Chaetomium thermophilum CTHT_0073290 – Tubulin alpha chain

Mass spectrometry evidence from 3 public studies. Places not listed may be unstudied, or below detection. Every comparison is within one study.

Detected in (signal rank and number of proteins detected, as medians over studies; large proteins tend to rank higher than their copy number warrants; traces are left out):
- cultured cells [#150 of 5000 (1 study)]
- mycelium [#130 of 3700 (1 study)]

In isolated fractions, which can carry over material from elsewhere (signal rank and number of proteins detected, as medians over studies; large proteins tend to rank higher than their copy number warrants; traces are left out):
- cultured cells, high-molecular-weight SEC fractions [#120 of 3000 (1 study)]